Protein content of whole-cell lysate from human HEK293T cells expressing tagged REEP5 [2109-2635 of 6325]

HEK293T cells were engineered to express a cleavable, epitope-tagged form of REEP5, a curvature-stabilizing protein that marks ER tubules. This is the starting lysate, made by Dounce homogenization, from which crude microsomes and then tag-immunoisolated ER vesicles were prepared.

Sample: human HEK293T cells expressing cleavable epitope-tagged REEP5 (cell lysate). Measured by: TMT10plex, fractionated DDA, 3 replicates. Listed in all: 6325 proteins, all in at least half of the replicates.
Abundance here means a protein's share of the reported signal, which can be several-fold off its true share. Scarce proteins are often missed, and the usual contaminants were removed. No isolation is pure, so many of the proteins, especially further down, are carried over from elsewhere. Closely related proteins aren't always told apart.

RCN2  76 ppm, usual location: endoplasmic reticulum
ALYREF  75 ppm, usual location: nucleus and cytoplasm
ZNF512  75 ppm, usual location: nucleus
KIFBP  75 ppm, usual location: cytoplasm and cytoskeleton
GNA11  75 ppm, usual location: cell membrane and cytoplasm
RPL38  75 ppm, usual location: cytoplasm
SCAP  75 ppm, usual location: endoplasmic reticulum and Golgi
NAE1  75 ppm, usual location: cell membrane
CSTF2  75 ppm, usual location: nucleus
CYP20A1  75 ppm, usual location: membrane
PRIM2  75 ppm
TM9SF4  75 ppm, usual location: membrane and Golgi
POLR1C  75 ppm, usual location: nucleus and nucleolus
FAM114A2  75 ppm
NT5C2  75 ppm, usual location: cytoplasm and cytosol
SMARCA2  75 ppm, usual location: nucleus
IKBIP  74 ppm, usual location: endoplasmic reticulum
RIOK2  74 ppm, usual location: cytoplasm
PI4KA  74 ppm, usual location: cytoplasm and cell membrane
SSR4  74 ppm, usual location: endoplasmic reticulum
CNPY3  74 ppm, usual location: endoplasmic reticulum
TBL1XR1  74 ppm, usual location: nucleus
ARHGAP5  74 ppm, usual location: cytoplasm and cell membrane
WFS1  74 ppm, usual location: endoplasmic reticulum and cytoplasmic vesicle
SPTB  74 ppm, usual location: cytoplasm and cytoskeleton
CGN  74 ppm, usual location: cell junction and tight junction
PML  74 ppm, usual location: nucleus and nucleoplasm
MRPL3  74 ppm, usual location: mitochondrion
POLR2H  74 ppm, usual location: nucleus and nucleolus
TK1  74 ppm, usual location: cytoplasm
NEK9  74 ppm, usual location: cytoplasm and nucleus
MPP2  74 ppm, usual location: cytoplasm and cytoskeleton
ATP6AP1  74 ppm, usual location: endoplasmic reticulum and cytoplasmic vesicle
XPC  74 ppm, usual location: nucleus and chromosome
TBC1D15  74 ppm, usual location: cytoplasm
RIC8A  73 ppm, usual location: cytoplasm and cell cortex
UFC1  73 ppm
SMAD4  73 ppm, usual location: cytoplasm and nucleus
NUDT9  73 ppm, usual location: mitochondrion
CDC40  73 ppm, usual location: nucleus
ILVBL  73 ppm, usual location: endoplasmic reticulum
UBAC2  73 ppm, usual location: endoplasmic reticulum
RPAP2  73 ppm, usual location: cytoplasm and nucleus
GBE1  73 ppm
GGH  73 ppm, usual location: secreted and extracellular space
PRPS2  73 ppm
MLEC  73 ppm, usual location: endoplasmic reticulum
WASHC4  73 ppm, usual location: early endosome
SLC25A22  73 ppm, usual location: mitochondrion
ARIH2  73 ppm, usual location: nucleus and cytoplasm
CEP131  73 ppm, usual location: cytoplasm and cytoskeleton
PNISR  73 ppm, usual location: nucleus
ISY1  73 ppm, usual location: nucleus
INPP5B  72 ppm, usual location: cytoplasm and cytosol
KRAS  72 ppm, usual location: cell membrane and endomembrane system
HMG20B  72 ppm, usual location: nucleus and chromosome
PYCR1  72 ppm, usual location: mitochondrion
UBQLN4  72 ppm, usual location: nucleus and cytoplasm
EXOC5  72 ppm, usual location: cytoplasm and midbody
ATP11C  72 ppm, usual location: cell membrane and endoplasmic reticulum
UGGT2  72 ppm, usual location: endoplasmic reticulum
NOL6  72 ppm, usual location: nucleus and nucleolus
NIT2  72 ppm, usual location: cytoplasm
ZBTB11  72 ppm, usual location: nucleus and nucleolus
ANK3  72 ppm, usual location: cytoplasm and cytoskeleton
LARP4B  72 ppm, usual location: cytoplasm and cytosol
NF1  72 ppm, usual location: nucleus and nucleolus
YIPF5  72 ppm, usual location: endoplasmic reticulum and Golgi
B4GAT1  72 ppm, usual location: Golgi
DAP3  72 ppm, usual location: mitochondrion
CC2D1A  72 ppm, usual location: cytoplasm and nucleus
MRPL58  72 ppm, usual location: mitochondrion
FYCO1  72 ppm, usual location: cytoplasmic vesicle and autophagosome
CBX3  72 ppm, usual location: nucleus
SCAMP3  71 ppm, usual location: membrane
RPS21  71 ppm, usual location: cytoplasm and cytosol
CORO7  71 ppm, usual location: Golgi and cytoplasmic vesicle
HLA-C  71 ppm, usual location: cell membrane and endoplasmic reticulum
BCCIP  71 ppm, usual location: nucleus and cytoplasm
SMG5  71 ppm, usual location: cytoplasm and nucleus
TTC28  71 ppm, usual location: cytoplasm and cytoskeleton
NOA1  71 ppm, usual location: mitochondrion
INTS3  71 ppm, usual location: nucleus and cytoplasm
MOB1B  71 ppm, usual location: cytoplasm and nucleus
LPCAT2  71 ppm, usual location: endoplasmic reticulum and Golgi
LAMTOR1  71 ppm, usual location: lysosome and late endosome membrane
RRAGC  71 ppm, usual location: cytoplasm and nucleus
MRPL39  71 ppm, usual location: mitochondrion
PLCB3  71 ppm, usual location: cytoplasm and membrane
FDFT1  71 ppm, usual location: endoplasmic reticulum
ATG9A  71 ppm, usual location: preautophagosomal structure membrane and cytoplasmic vesicle
ARG1  71 ppm, usual location: cytoplasm and cytoplasmic granule
MRPL47  71 ppm, usual location: mitochondrion
SIK3  71 ppm, usual location: cytoplasm
DDRGK1  71 ppm, usual location: endoplasmic reticulum
SNU13  71 ppm, usual location: nucleus and nucleolus
ARPC3  71 ppm, usual location: cytoplasm and cytoskeleton
RRP8  71 ppm, usual location: nucleus and nucleolus
GNG12  71 ppm, usual location: cell membrane
GNE  70 ppm, usual location: cytoplasm and cytosol
MARCKSL1  70 ppm, usual location: cytoplasm and cytoskeleton
NUP50  70 ppm, usual location: nucleus and nuclear pore complex
SIGMAR1  70 ppm, usual location: nucleus and cytoplasmic vesicle
NSMCE4A  70 ppm, usual location: nucleus and chromosome
ACTR2  70 ppm, usual location: cytoplasm and cytoskeleton
PPP4C  70 ppm, usual location: cytoplasm and nucleus
TERF2IP  70 ppm, usual location: nucleus and cytoplasm
CCNB1  70 ppm, usual location: cytoplasm and nucleus
GTF2F2  70 ppm, usual location: nucleus
TOE1  70 ppm, usual location: nucleus and nucleolus
PFKFB3  70 ppm
MRPL1  70 ppm, usual location: mitochondrion
MGA  70 ppm, usual location: nucleus
RRS1  70 ppm, usual location: nucleus and nucleolus
SLC12A2  70 ppm, usual location: basolateral cell membrane
B4GALNT1  70 ppm, usual location: Golgi
CLGN  70 ppm, usual location: endoplasmic reticulum
STXBP2  69 ppm
ELP2  69 ppm, usual location: cytoplasm and nucleus
KCTD15  69 ppm, usual location: nucleus
PRC1  69 ppm, usual location: nucleus and cytoplasm
RPRD2  69 ppm
PTPRF  69 ppm, usual location: membrane
SETD1A  69 ppm, usual location: nucleus and chromosome
GTF2E2  69 ppm, usual location: nucleus
ANAPC1  69 ppm
RAB33B  69 ppm, usual location: Golgi and preautophagosomal structure membrane
CCDC59  69 ppm, usual location: nucleus
DHODH  69 ppm, usual location: mitochondrion
MRPL48  69 ppm, usual location: mitochondrion
URB1  69 ppm, usual location: nucleus and nucleolus
SPAG5  69 ppm, usual location: cytoplasm and cytoskeleton
PPP6C  69 ppm, usual location: mitochondrion and cytoplasm
CPS1  69 ppm, usual location: mitochondrion and nucleus
COG6  69 ppm, usual location: Golgi
GIPC1  69 ppm, usual location: cytoplasm and membrane
NIFK  69 ppm, usual location: nucleus and nucleolus
STXBP1  69 ppm, usual location: cytoplasm and cytosol
KMT2A  68 ppm, usual location: nucleus
GLA  68 ppm, usual location: lysosome
TRIP11  68 ppm, usual location: Golgi and cytoplasm
ARHGAP29  68 ppm
RINT1  68 ppm, usual location: cytoplasm and endoplasmic reticulum
RANBP1  68 ppm
CDC27  68 ppm, usual location: nucleus and cytoplasm
FKBP15  68 ppm, usual location: cytoplasm and cell projection
ACTN2  68 ppm, usual location: cytoplasm and myofibril
TATDN1  68 ppm, usual location: nucleus
WDR26  68 ppm, usual location: cytoplasm and nucleus
CSK  68 ppm, usual location: cytoplasm and cell membrane
UACA  68 ppm, usual location: nucleus and cytoplasm
PICALM  68 ppm, usual location: cell membrane and membrane
GMPPA  68 ppm, usual location: cytoplasm
OSBPL8  68 ppm, usual location: endoplasmic reticulum and nucleus
ITPA  68 ppm, usual location: cytoplasm
POLR3B  68 ppm, usual location: nucleus and cytoplasm
TMUB1  68 ppm, usual location: membrane and postsynaptic cell membrane
FTL  68 ppm, usual location: cytoplasmic vesicle and autophagosome
TRMT61A  68 ppm, usual location: nucleus
TTF2  68 ppm, usual location: cytoplasm and nucleus
TOMM22  68 ppm, usual location: mitochondrion
BAIAP2L1  67 ppm, usual location: cytoplasm and cytoskeleton
GMFB  67 ppm
DAG1  67 ppm, usual location: secreted and extracellular space
SNAP29  67 ppm, usual location: cytoplasm and Golgi
RIOX2  67 ppm, usual location: nucleus and nucleolus
AGO1  67 ppm, usual location: cytoplasm and p-body
PPIH  67 ppm, usual location: nucleus and cytoplasm
PIK3R2  67 ppm
RPL3L  67 ppm
STAM  67 ppm, usual location: cytoplasm and early endosome membrane
RB1CC1  67 ppm, usual location: nucleus and cytoplasm
DDAH2  67 ppm, usual location: cytoplasm and mitochondrion
TIAL1  67 ppm, usual location: nucleus and cytoplasm
IFIT5  67 ppm, usual location: cell projection and ruffle membrane
UBE2C  67 ppm
SLC25A17  67 ppm, usual location: cytoplasm and peroxisome
ADAM10  67 ppm, usual location: cell membrane and Golgi
WDR11  67 ppm, usual location: cytoplasm and cytoskeleton
EHMT1  67 ppm, usual location: nucleus and chromosome
TCEA1  67 ppm, usual location: nucleus
RPL30  67 ppm, usual location: cytoplasm
KIF21A  67 ppm, usual location: cytoplasm and cytoskeleton
KIF1B  67 ppm, usual location: cytoplasm and cytoskeleton
PELO  66 ppm, usual location: cytoplasm
MRPS34  66 ppm, usual location: mitochondrion
ATG3  66 ppm, usual location: cytoplasm
EPN1  66 ppm, usual location: cytoplasm and cell membrane
CAMSAP2  66 ppm, usual location: cytoplasm and cytoskeleton
TUBGCP3  66 ppm, usual location: cytoplasm and cytoskeleton
XRN1  66 ppm, usual location: cytoplasm
THNSL1  66 ppm
GLB1  66 ppm, usual location: lysosome and cytoplasm
DPP9  66 ppm, usual location: cytoplasm and cytosol
RPL22  66 ppm, usual location: cytoplasm
LLPH  66 ppm, usual location: nucleus and nucleolus
VPS26B  66 ppm, usual location: cytoplasm and membrane
STEEP1  66 ppm, usual location: cytoplasm and endoplasmic reticulum
CWF19L2  66 ppm
CHAF1A  66 ppm, usual location: nucleus
SMNDC1  66 ppm, usual location: nucleus and cajal body
EIF2B2  65 ppm, usual location: cytoplasm and cytosol
VWA8  65 ppm, usual location: mitochondrion and peroxisome
PLEKHA5  65 ppm, usual location: cytoplasm
GINS4  65 ppm, usual location: nucleus and chromosome
NHERF1  65 ppm, usual location: cytoplasm and apical cell membrane
RMDN3  65 ppm, usual location: mitochondrion and cytoplasm
RAB3D  65 ppm, usual location: cell membrane
DNTTIP2  65 ppm, usual location: nucleus and nucleolus
DSTN  65 ppm
CIT  65 ppm, usual location: cytoplasm
BRIP1  65 ppm, usual location: nucleus and cytoplasm
KATNA1  65 ppm, usual location: cytoplasm and midbody
AGO2  65 ppm, usual location: cytoplasm and p-body
NENF  65 ppm, usual location: secreted and extracellular space
FAM3C  65 ppm, usual location: secreted and cytoplasmic vesicle
ABHD6  65 ppm, usual location: late endosome membrane and lysosome
YTHDC1  65 ppm, usual location: nucleus
CAP2  65 ppm, usual location: cell membrane
EXOC8  65 ppm, usual location: cytoplasm and perinuclear region
EWSR1  65 ppm, usual location: nucleus and cytoplasm
SMG1  65 ppm, usual location: nucleus and cytoplasm
CTSD  65 ppm, usual location: lysosome and melanosome
IFT27  65 ppm, usual location: cell projection and cilium
KIF3B  64 ppm, usual location: cytoplasm and cytoskeleton
UBXN4  64 ppm, usual location: endoplasmic reticulum and nucleus
CLIC4  64 ppm, usual location: cytoplasm and cytoskeleton
PPP2R5E  64 ppm, usual location: cytoplasm
PCYT1B  64 ppm, usual location: cytoplasm and endoplasmic reticulum
DCPS  64 ppm, usual location: cytoplasm and nucleus
TPX2  64 ppm, usual location: nucleus and cytoplasm
AKAP13  64 ppm, usual location: cytoplasm and cytosol
POLR3D  64 ppm, usual location: nucleus
MRPL12  64 ppm, usual location: mitochondrion
TMOD3  64 ppm, usual location: cytoplasm and cytoskeleton
COPS4  64 ppm, usual location: cytoplasm and nucleus
TMED4  64 ppm, usual location: endoplasmic reticulum
ELP1  64 ppm, usual location: cytoplasm and nucleus
PRKAG1  64 ppm
NDUFV2  64 ppm, usual location: mitochondrion
TRMT11  64 ppm, usual location: cytoplasm
TMX4  64 ppm, usual location: nucleus and endoplasmic reticulum
CAPN7  64 ppm, usual location: nucleus
CHD1L  64 ppm, usual location: nucleus and chromosome
HGS  64 ppm, usual location: cytoplasm and early endosome membrane
MAP4K4  64 ppm, usual location: cytoplasm
PIBF1  64 ppm, usual location: cytoplasm and cytoskeleton
TIMELESS  63 ppm, usual location: nucleus and chromosome
HOMER1  63 ppm, usual location: cytoplasm and postsynaptic density
MMTAG2  63 ppm
ZC3H4  63 ppm, usual location: chromosome
VPS53  63 ppm, usual location: Golgi and endosome membrane
NUP37  63 ppm, usual location: chromosome and centromere
L2HGDH  63 ppm, usual location: mitochondrion
NUB1  63 ppm, usual location: nucleus
POLR2F  63 ppm, usual location: nucleus and nucleolus
PSME2  63 ppm
LRRC57  63 ppm, usual location: membrane
PPP2R1B  63 ppm
NMD3  63 ppm, usual location: cytoplasm and nucleus
CDK5RAP2  63 ppm, usual location: cytoplasm and cytoskeleton
DPYSL5  63 ppm, usual location: cytoplasm
MYO1E  63 ppm, usual location: cytoplasm and cytoskeleton
BCKDHA  63 ppm, usual location: mitochondrion
SUZ12  63 ppm, usual location: nucleus
EP300  63 ppm, usual location: cytoplasm and nucleus
TBL1X  63 ppm, usual location: nucleus
OCIAD1  63 ppm, usual location: endosome
HAUS6  63 ppm, usual location: cytoplasm and cytoskeleton
PAFAH1B3  63 ppm, usual location: cytoplasm
ADAM17  63 ppm, usual location: cell membrane
NDUFA4  62 ppm, usual location: mitochondrion
STRN3  62 ppm, usual location: cytoplasm and membrane
POLG  62 ppm, usual location: mitochondrion
ARHGEF2  62 ppm, usual location: cytoplasm and cytoskeleton
CACTIN  62 ppm, usual location: nucleus and cytoplasm
RTN3  62 ppm, usual location: endoplasmic reticulum and Golgi
RAB11FIP1  62 ppm, usual location: recycling endosome and cytoplasmic vesicle
CLPTM1L  62 ppm, usual location: endoplasmic reticulum
ZC3HAV1  62 ppm, usual location: cytoplasm and nucleus
HIP1R  62 ppm, usual location: cytoplasm and perinuclear region
TMTC3  62 ppm, usual location: membrane and endoplasmic reticulum
MRPS31  62 ppm, usual location: mitochondrion
TASOR  62 ppm, usual location: nucleus and chromosome
PTGFRN  62 ppm, usual location: endoplasmic reticulum and Golgi
UAP1L1  61 ppm
ATRX  61 ppm, usual location: nucleus and chromosome
ARID2  61 ppm, usual location: nucleus
COPZ1  61 ppm, usual location: cytoplasm and Golgi
AIP  61 ppm, usual location: cytoplasm
SPATS2L  61 ppm, usual location: cytoplasm and nucleus
THYN1  61 ppm, usual location: nucleus
RFC5  61 ppm, usual location: nucleus
SRFBP1  61 ppm, usual location: cytoplasm and perinuclear region
PCMT1  61 ppm, usual location: cytoplasm and cytosol
CCDC18  61 ppm, usual location: cytoplasm and cytoskeleton
NCOR1  61 ppm, usual location: nucleus
ACSL1  61 ppm, usual location: mitochondrion and peroxisome
CEP350  61 ppm, usual location: cytoplasm and cytoskeleton
KIF1A  61 ppm, usual location: cytoplasm and cytoskeleton
NELFB  61 ppm, usual location: nucleus
APC  61 ppm, usual location: cell junction and adherens junction
NOL8  61 ppm, usual location: nucleus and nucleolus
ANLN  61 ppm, usual location: nucleus and cytoplasm
TXLNG  61 ppm, usual location: nucleus and cytoplasm
GPHN  61 ppm, usual location: postsynaptic cell membrane and cell membrane
ERCC3  61 ppm, usual location: nucleus
PEX3  60 ppm, usual location: peroxisome
MRPS5  60 ppm, usual location: mitochondrion
KCTD12  60 ppm, usual location: presynaptic cell membrane and postsynaptic cell membrane
ARHGEF1  60 ppm, usual location: cytoplasm and membrane
DNAJC1  60 ppm, usual location: endoplasmic reticulum and nucleus
TXNDC12  60 ppm, usual location: endoplasmic reticulum
KIF15  60 ppm, usual location: cytoplasm and cytoskeleton
MAPK12  60 ppm, usual location: cytoplasm and nucleus
STEAP3  60 ppm, usual location: endosome membrane
PDXDC1  60 ppm
P3H3  60 ppm, usual location: endoplasmic reticulum
MRPL44  60 ppm, usual location: mitochondrion
ARFGEF1  60 ppm, usual location: cytoplasm and perinuclear region
EXOC2  60 ppm, usual location: midbody and midbody ring
SLC4A7  60 ppm, usual location: basolateral cell membrane and apical cell membrane
MPST  60 ppm, usual location: cytoplasm and mitochondrion
H2AC11  60 ppm, usual location: nucleus and chromosome
THOC1  60 ppm, usual location: nucleus and nucleoplasm
FOXK1  60 ppm, usual location: nucleus and cytoplasm
MTCL2  60 ppm, usual location: cytoplasm and cytoskeleton
GNS  60 ppm, usual location: lysosome
SMAD5  60 ppm, usual location: cytoplasm and nucleus
METTL3  60 ppm, usual location: nucleus and cytoplasm
UHRF1  59 ppm, usual location: nucleus
UQCRB  59 ppm, usual location: mitochondrion
NAA25  59 ppm, usual location: cytoplasm
CTTNBP2NL  59 ppm, usual location: cell projection and lamellipodium
UTP15  59 ppm, usual location: nucleus and nucleolus
HNRNPUL2  59 ppm, usual location: nucleus
HMCES  59 ppm, usual location: chromosome
CABIN1  59 ppm, usual location: nucleus
TTC1  59 ppm
EMC3  59 ppm, usual location: endoplasmic reticulum
AKR1B15  59 ppm, usual location: mitochondrion and cytoplasm
MRPL28  59 ppm, usual location: mitochondrion
USP11  59 ppm, usual location: nucleus and cytoplasm
PAG1  59 ppm, usual location: cell membrane
ATAD1  59 ppm, usual location: mitochondrion and peroxisome
SLC4A2  59 ppm, usual location: apical cell membrane and basolateral cell membrane
GNPDA1  59 ppm, usual location: cytoplasm
NEXN  58 ppm, usual location: cytoplasm and cytoskeleton
EMC7  58 ppm, usual location: endoplasmic reticulum
VANGL1  58 ppm, usual location: cell membrane
PACSIN3  58 ppm, usual location: cytoplasm and cell membrane
KNOP1  58 ppm, usual location: nucleus and nucleolus
ALDH1A2  58 ppm, usual location: cytoplasm
GBA1  58 ppm, usual location: lysosome
RPTOR  58 ppm, usual location: lysosome and cytoplasm
JUP  58 ppm, usual location: cell junction and adherens junction
AP1AR  58 ppm, usual location: Golgi and late endosome
INTS13  58 ppm, usual location: nucleus and cytoplasm
CYCS  58 ppm, usual location: mitochondrion
RPL39  58 ppm, usual location: cytoplasm
WDR5  58 ppm, usual location: nucleus
TRMT5  58 ppm, usual location: mitochondrion and nucleus
RHEB  58 ppm, usual location: endomembrane system and lysosome
MRM3  58 ppm, usual location: mitochondrion
ACTR6  58 ppm, usual location: cytoplasm and cytoskeleton
PFDN2  58 ppm, usual location: nucleus and cytoplasm
NOP16  58 ppm, usual location: nucleus and nucleolus
SEC61beta_bait  58 ppm
NSMCE1  58 ppm, usual location: nucleus and chromosome
KDM2A  58 ppm, usual location: nucleus and nucleoplasm
ACOX1  58 ppm, usual location: peroxisome
OBSL1  58 ppm, usual location: cytoplasm and cytoskeleton
AP1G2  57 ppm, usual location: Golgi and cytoplasmic vesicle membrane
VPS52  57 ppm, usual location: Golgi and endosome membrane
TOLLIP  57 ppm, usual location: cytoplasm and endosome
CEP250  57 ppm, usual location: cytoplasm and perinuclear region
PDPR  57 ppm, usual location: mitochondrion
SAP18  57 ppm, usual location: nucleus and cytoplasm
RAB4B  57 ppm, usual location: cell membrane and early endosome membrane
GTF3C3  57 ppm, usual location: nucleus
ACP1  57 ppm, usual location: cytoplasm
RADX  57 ppm, usual location: chromosome
BRD8  57 ppm, usual location: nucleus
CCDC186  57 ppm
AGTPBP1  57 ppm, usual location: cytoplasm and cytosol
H2AZ1  57 ppm, usual location: nucleus and chromosome
MCTS1  57 ppm, usual location: cytoplasm
CRK  57 ppm, usual location: cytoplasm and cell membrane
PPP4R1  57 ppm
DDX55  57 ppm, usual location: nucleus and nucleoplasm
ALCAM  57 ppm, usual location: cell membrane and cell projection
TBCD  57 ppm, usual location: cell junction and tight junction
CDKAL1  57 ppm, usual location: endoplasmic reticulum
FNBP4  57 ppm
PTK2  57 ppm, usual location: cell junction and focal adhesion
M6PR  57 ppm, usual location: lysosome
TASOR2  57 ppm
FARP2  56 ppm
UBE4B  56 ppm, usual location: cytoplasm and nucleus
GOLGA5  56 ppm, usual location: Golgi
TBC1D10B  56 ppm, usual location: cytoplasm and cell membrane
GLYR1  56 ppm, usual location: nucleus and chromosome
COG1  56 ppm, usual location: Golgi
TMF1  56 ppm, usual location: cytoplasm and nucleus
CNN3  56 ppm
PBDC1  56 ppm
PARP2  56 ppm, usual location: nucleus and chromosome
UBLCP1  56 ppm, usual location: nucleus
SNX17  56 ppm, usual location: cytoplasm and early endosome
PDLIM1  56 ppm, usual location: cytoplasm and cytoskeleton
IDH3B  56 ppm, usual location: mitochondrion
AK3  56 ppm, usual location: mitochondrion
THOC6  56 ppm, usual location: nucleus
PNKP  56 ppm, usual location: nucleus and chromosome
TEX264  55 ppm, usual location: endoplasmic reticulum and cytoplasmic vesicle
EIF2D  55 ppm, usual location: cytoplasm
MTCL3  55 ppm, usual location: membrane
VPS51  55 ppm, usual location: Golgi and recycling endosome
ZHX1  55 ppm, usual location: nucleus
SMYD5  55 ppm, usual location: cytoplasm
AS3MT  55 ppm, usual location: cytoplasm and cytosol
EDRF1  55 ppm, usual location: nucleus
RABGGTA  55 ppm
ZMYM1  55 ppm, usual location: nucleus
VCPIP1  55 ppm, usual location: nucleus and cytoplasm
PI4K2A  55 ppm, usual location: Golgi and membrane raft
EDC3  55 ppm, usual location: cytoplasm and p-body
PSME4  55 ppm, usual location: cytoplasm and cytosol
CLCN5  55 ppm, usual location: Golgi and endosome membrane
GOPC  55 ppm, usual location: cytoplasm and Golgi
SYNJ1  55 ppm, usual location: cytoplasm and perinuclear region
TMED8  55 ppm
PRKRA  55 ppm, usual location: cytoplasm and perinuclear region
SAR1A  55 ppm, usual location: endoplasmic reticulum and Golgi
NOL12  55 ppm, usual location: nucleus and nucleolus
HAUS3  55 ppm, usual location: cytoplasm and cytoskeleton
NSD1  55 ppm, usual location: nucleus and chromosome
KCTD3  55 ppm, usual location: cell membrane
SYNM  55 ppm, usual location: cytoplasm and cytoskeleton
QRSL1  55 ppm, usual location: mitochondrion
MPZL1  55 ppm, usual location: membrane
ACAA1  55 ppm, usual location: peroxisome
RFK  55 ppm, usual location: cytoplasm
NAPG  55 ppm, usual location: membrane and Golgi
FLVCR1  55 ppm, usual location: cell membrane and mitochondrion
COG4  55 ppm, usual location: cytoplasm and cytosol
VPS72  55 ppm, usual location: nucleus
MKRN2  55 ppm, usual location: cytoplasm and nucleus
TXNDC17  55 ppm, usual location: cytoplasm
MRPL21  55 ppm, usual location: mitochondrion
ERBIN  55 ppm, usual location: cell junction and hemidesmosome
DHRS4  55 ppm, usual location: peroxisome and nucleus
REEP4  55 ppm, usual location: endoplasmic reticulum
DAD1  55 ppm, usual location: endoplasmic reticulum
RAD21  55 ppm, usual location: nucleus and chromosome
SNX14  55 ppm, usual location: lysosome and late endosome membrane
CORO1B  55 ppm, usual location: cytoplasm and cytoskeleton
PPFIBP1  55 ppm, usual location: cytoplasm and cell cortex
ZNF592  55 ppm, usual location: nucleus
DBNL  54 ppm, usual location: cytoplasm and cytoskeleton
RAD18  54 ppm, usual location: nucleus and cytoplasm
PEX14  54 ppm, usual location: peroxisome
PIGK  54 ppm, usual location: endoplasmic reticulum
UBE2R2  54 ppm
CETN3  54 ppm, usual location: cytoplasm and cytoskeleton
GNB1  54 ppm
ZFC3H1  54 ppm, usual location: nucleus
DCAKD  54 ppm
NPC1  54 ppm, usual location: late endosome membrane and lysosome
RNF2  54 ppm, usual location: nucleus and cytoplasm
SMARCE1  54 ppm, usual location: nucleus
USP33  54 ppm, usual location: cytoplasm and perinuclear region
RAB21  54 ppm, usual location: endoplasmic reticulum and Golgi
CCDC22  54 ppm, usual location: endosome and cytoplasm
ACOT1  54 ppm, usual location: cytoplasm and cytosol
VRK2  54 ppm, usual location: cytoplasm and endoplasmic reticulum
ZCCHC8  54 ppm, usual location: nucleus and nucleoplasm
TP53BP2  54 ppm, usual location: cytoplasm and perinuclear region
CHMP7  54 ppm, usual location: cytoplasm and nucleus
OXSR1  54 ppm, usual location: cytoplasm
CRYZ  54 ppm, usual location: cytoplasm
TMED2  54 ppm, usual location: cytoplasmic vesicle membrane and cytoplasmic vesicle
TAOK2  54 ppm, usual location: cytoplasmic vesicle membrane and cytoplasm
MRPL38  54 ppm, usual location: mitochondrion
NID1  54 ppm, usual location: secreted and extracellular space
CCDC124  53 ppm, usual location: cytoplasm and cytoskeleton
MINPP1  53 ppm, usual location: endoplasmic reticulum and secreted
KRI1  53 ppm
ALG5  53 ppm, usual location: endoplasmic reticulum
COTL1  53 ppm, usual location: cytoplasm and cytoskeleton
ZMYND8  53 ppm, usual location: nucleus and chromosome
CEP97  53 ppm, usual location: cytoplasm and cytoskeleton
BLTP3B  53 ppm, usual location: cytoplasm and cytosol
PMVK  53 ppm, usual location: cytoplasm and cytosol
PVR  53 ppm, usual location: cell membrane and secreted
SNTB2  53 ppm, usual location: membrane and cytoplasmic vesicle
GLE1  53 ppm, usual location: nucleus and cytoplasm
ASCC1  53 ppm, usual location: nucleus
TMT1B  53 ppm, usual location: endoplasmic reticulum and lipid droplet
CPNE1  53 ppm, usual location: nucleus and cytoplasm
TENT4B  53 ppm, usual location: nucleus and nucleolus
PABPC4L  53 ppm
SMC5  53 ppm, usual location: nucleus and chromosome
RNASEH2A  53 ppm, usual location: nucleus
CYC1  53 ppm, usual location: mitochondrion
SRGAP2  53 ppm, usual location: cell membrane and cell projection
CTNNB1  53 ppm, usual location: cytoplasm and nucleus
GDPD1  53 ppm, usual location: cytoplasm and membrane
MSI2  53 ppm, usual location: cytoplasm
USP24  53 ppm
TRABD  53 ppm
NCAPG2  53 ppm, usual location: nucleus
COLEC12  53 ppm, usual location: membrane
PRAME  53 ppm, usual location: nucleus and chromosome
WDR82  53 ppm, usual location: nucleus and chromosome
ATP2C1  53 ppm, usual location: Golgi
SIRT1  53 ppm, usual location: nucleus and pml body
COX7A2  53 ppm, usual location: mitochondrion
CMPK1  53 ppm, usual location: nucleus and cytoplasm
STX5  53 ppm, usual location: endoplasmic reticulum and Golgi
AACS  52 ppm, usual location: cytoplasm and cytosol
GGPS1  52 ppm, usual location: cytoplasm and perinuclear region
TEX2  52 ppm, usual location: endoplasmic reticulum and nucleus
LAMP1  52 ppm, usual location: lysosome and endosome membrane
PAFAH1B2  52 ppm, usual location: cytoplasm
MAP3K2  52 ppm, usual location: cytoplasm and nucleus
RABGEF1  52 ppm, usual location: cytoplasm and early endosome